carnitine palmitoyltransferase 1B (muscle) (cpt1b) in Danio rerio

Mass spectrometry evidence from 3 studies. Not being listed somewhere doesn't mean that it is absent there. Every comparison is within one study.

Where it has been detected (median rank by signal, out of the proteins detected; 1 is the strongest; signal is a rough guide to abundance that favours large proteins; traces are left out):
* ventricle; #1800 of 5000 (1 study)
* liver; #2200 of 5200 (1 study)
* atrium; #2500 of 5300 (1 study)
* larval trunk; #4800 of 6800 (1 study)